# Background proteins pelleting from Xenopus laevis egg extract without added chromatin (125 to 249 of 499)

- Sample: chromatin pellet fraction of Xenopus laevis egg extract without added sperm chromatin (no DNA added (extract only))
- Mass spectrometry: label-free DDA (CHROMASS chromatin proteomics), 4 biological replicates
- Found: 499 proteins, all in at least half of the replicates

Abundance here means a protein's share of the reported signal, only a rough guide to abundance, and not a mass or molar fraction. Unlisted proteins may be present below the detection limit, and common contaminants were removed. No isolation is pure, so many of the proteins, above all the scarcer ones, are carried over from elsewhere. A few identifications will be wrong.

rpl6 (60S ribosomal protein L6): 690 ppm; LOC108700788 (importin subunit beta-like isoform X1): 690 ppm; ckb (Creatine kinase): 680 ppm; snrpn (Small nuclear ribonucleoprotein-associated protein): 670 ppm; rps3a-a/rps3a-b (Small ribosomal subunit protein eS1A): 670 ppm; LOC100192369 (Sperm-specific Nuclear Basic protein 1): 660 ppm; eef1b (Elongation factor 1-beta): 660 ppm; psma2 (Proteasome subunit alpha type-2): 660 ppm, detected in 3 of 4; jup (Junction plakoglobin): 640 ppm, detected in 3 of 4; XB5867546.L (nucleoplasmin isoform X2): 640 ppm; MGC132180 (Proteasome subunit alpha type): 640 ppm; ppp1cb (Serine/threonine-protein phosphatase PP1-beta catalytic subunit): 640 ppm; eif6 (Eukaryotic translation initiation factor 6): 630 ppm; rpl31 (Large ribosomal subunit protein eL31): 620 ppm; LOC100037034 (Phosphopyruvate hydratase): 620 ppm, detected in 2 of 4; rpl8 (Large ribosomal subunit protein uL2): 610 ppm; rpl12 (60S ribosomal protein L12): 610 ppm; smarcc1 (SWI/SNF related, matrix associated, actin dependent regulator of chromatin, subfamily c, member 1 L homeolog): 600 ppm, detected in 3 of 4; tmsb4 (Thymosin beta-4): 600 ppm, detected in 3 of 4; polr1b (DNA-directed RNA polymerase subunit beta): 600 ppm; psma6 (Proteasome subunit alpha type): 590 ppm; Q91431 (Nuclear factor 7, ovary): 590 ppm, detected in 3 of 4; rpl13 (60S ribosomal protein L13): 590 ppm, detected in 3 of 4; TM-4 (Non-muscle tropomyosin): 590 ppm, detected in 3 of 4.
rpl4-a/rpl4-b (Large ribosomal subunit protein uL4A): 580 ppm; srrt-b/srrt-a (Serrate RNA effector molecule homolog B): 560 ppm; ywhaz (14-3-3 protein zeta): 560 ppm; pinx1 (PIN2 (TERF1) interacting telomerase inhibitor 1 L homeolog isoform X1): 550 ppm; lima1 (LIM domain and actin binding 1 L homeolog): 550 ppm; lsm11 (U7 snRNA-associated Sm-like protein LSm11): 540 ppm; rpl35a (Large ribosomal subunit protein eL33): 540 ppm; LOC100158394 (LOC100158394 protein): 540 ppm, detected in 3 of 4; chd4.L (DNA helicase): 530 ppm; rps8 (Small ribosomal subunit protein eS8): 530 ppm, detected in 3 of 4; taldo1.L (Transaldolase): 520 ppm, detected in 3 of 4; polr1c (DNA-directed RNA polymerases I and III subunit RPAC1): 510 ppm; rfc3 (MGC115007 protein): 510 ppm; dnmt1 (DNA (cytosine-5)-methyltransferase): 500 ppm, detected in 3 of 4; gpatch4 (G patch domain-containing protein 4): 500 ppm; lap3 (Cytosol aminopeptidase): 490 ppm; LOC108695345 (60S ribosomal protein L7): 490 ppm; mnat1 (CDK-activating kinase assembly factor MAT1): 490 ppm; hmgb2 (MGC52825 protein): 490 ppm, detected in 3 of 4; rpl5 (60S ribosomal protein L5-A): 480 ppm; grhpr.2 (LOC398508 protein): 480 ppm; rps12 (Small ribosomal subunit protein eS12): 480 ppm; ercc2.L (General transcription and DNA repair factor IIH helicase subunit XPD): 480 ppm; rfc4 (RFC2 protein): 470 ppm, detected in 3 of 4.
b4 (Protein B4): 470 ppm; rpl29 (60S ribosomal protein L29): 470 ppm; hist1h2aa (Histone H2A): 460 ppm, detected in 3 of 4; ybx2-a (Y-box-binding protein 2-A): 460 ppm; erh (Enhancer of rudimentary homolog): 460 ppm; ppih (Peptidyl-prolyl cis-trans isomerase): 460 ppm; rpl30 (60S ribosomal protein L30): 460 ppm; rps9 (40S ribosomal protein S9): 460 ppm, detected in 3 of 4; tra2b (LOC398448 protein): 450 ppm; rps10 (Small ribosomal subunit protein eS10): 450 ppm; polr2e (DNA-directed RNA polymerase II subunit E): 450 ppm; ruvbl2 (RuvB-like helicase): 440 ppm, detected in 2 of 4; hirip3.S (HIRA-interacting protein 3): 440 ppm; LOC108706570 (60S ribosomal protein L9): 430 ppm; wrap53.L (telomerase Cajal body protein 1 isoform X3): 420 ppm; cct3 (T-complex protein 1 subunit gamma): 420 ppm, detected in 3 of 4; MGC52856 (Small nuclear ribonucleoprotein Sm D3): 420 ppm; BRCA1 (RING-type E3 ubiquitin transferase BRCA1): 420 ppm, detected in 3 of 4; cirbp-a (Cold-inducible RNA-binding protein A): 410 ppm; cfl1-a (Cofilin-1-A): 410 ppm; parp1 (Poly [ADP-ribose] polymerase 1): 400 ppm; TCP1 (T-complex protein 1 subunit alpha): 400 ppm, detected in 3 of 4; rpl34 (60S ribosomal protein L34): 390 ppm; LOC495270 (Peptidyl-prolyl cis-trans isomerase): 380 ppm, detected in 2 of 4.
rbmx.L (RNA-binding motif protein, X chromosome-like): 380 ppm; MGC52578 (MGC52578 protein): 380 ppm, detected in 3 of 4; ddx46.L (RNA helicase): 380 ppm; fanci.L (FA complementation group I L homeolog isoform X1): 370 ppm; rpl10 (60S ribosomal protein L10): 370 ppm; siva1.S (Uncharacterized protein LOC100049128 isoform X4): 370 ppm; rplp2 (60S acidic ribosomal protein P2): 360 ppm, detected in 3 of 4; ywhag-a/ywhag-b (14-3-3 protein gamma-A): 360 ppm, detected in 3 of 4; rps6 (Small ribosomal subunit protein eS6): 360 ppm; gstm1 (Glutathione transferase): 360 ppm; rrp9.L (U3 small nucleolar RNA-interacting protein 2): 350 ppm; dbi (Dbia protein): 350 ppm, detected in 3 of 4; psmb3 (Proteasome subunit beta): 340 ppm, detected in 3 of 4; rpl32 (MGC85374 protein): 340 ppm, detected in 3 of 4; rpl17 (60S ribosomal protein L17): 340 ppm; MGC64293 (Profilin): 330 ppm; rps17 (40S ribosomal protein S17): 320 ppm; naca (nascent polypeptide-associated complex subunit alpha isoform X19): 320 ppm, detected in 3 of 4; rpl7a.L (60S ribosomal protein L7a): 320 ppm, detected in 3 of 4; usp7.S (Ubiquitin carboxyl-terminal hydrolase 7): 310 ppm, detected in 2 of 4; nup50 (LOC503675 protein): 310 ppm; ppp2ca.S (Serine/threonine-protein phosphatase): 310 ppm, detected in 3 of 4; Q52MA1 (Tr-type G domain-containing protein): 300 ppm; rps23 (40S ribosomal protein S23): 290 ppm.
rangap1 (RAN GTPase activating protein 1): 290 ppm; hdac1-b (Probable histone deacetylase 1-B): 290 ppm; larp7.L (La-related protein 7): 290 ppm, detected in 3 of 4; LOC403373 (Nibrin): 290 ppm, detected in 3 of 4; ruvbl1 (RuvB-like 1): 280 ppm, detected in 2 of 4; LOC100036984 (General transcription and DNA repair factor IIH helicase subunit XPB): 280 ppm; ppp1cc-b/ppp1cc-a (Serine/threonine-protein phosphatase PP1-gamma catalytic subunit B): 280 ppm, detected in 3 of 4; uba2-a/uba2-b (SUMO-activating enzyme subunit 2-A): 280 ppm, detected in 3 of 4; LOC108703269 (elongin-B isoform X2): 280 ppm, detected in 3 of 4; gtf2h2 (General transcription factor IIH subunit): 270 ppm; alyref-b (THO complex subunit 4-B): 260 ppm; psmd2 (26S proteasome non-ATPase regulatory subunit 2): 260 ppm, detected in 2 of 4; EEF1D (EEF1D protein): 260 ppm; ckb.S (Creatine kinase): 260 ppm; abcf1 (ATP-binding cassette sub-family F member 1 isoform X3): 250 ppm, detected in 3 of 4; nap1l1-b (Nucleosome assembly protein 1-like 1-B): 250 ppm, detected in 3 of 4; rpl13a (60S ribosomal protein L13a): 250 ppm, detected in 2 of 4; LOC100037176 (LOC100037176 protein): 250 ppm; pola2.L (DNA polymerase alpha subunit B): 250 ppm, detected in 3 of 4; rfc2 (MGC81391 protein): 250 ppm, detected in 3 of 4; sltm (SAFB-like transcription modulator): 240 ppm; tceb1 (Elongin-C): 240 ppm, detected in 3 of 4; cct5 (T-complex protein 1 subunit epsilon): 240 ppm, detected in 3 of 4; lmnb3.S (lamin-L(III) isoform X2): 240 ppm, detected in 2 of 4.
actl6a (Baf53a-pending-prov protein): 240 ppm, detected in 3 of 4; wrn (Bifunctional 3'-5' exonuclease/ATP-dependent helicase WRN): 240 ppm, detected in 3 of 4; ahcy-a (Adenosylhomocysteinase A): 240 ppm, detected in 2 of 4; tktl2 (MGC69114 protein): 240 ppm; LOC100037089 (40S ribosomal protein S2): 230 ppm.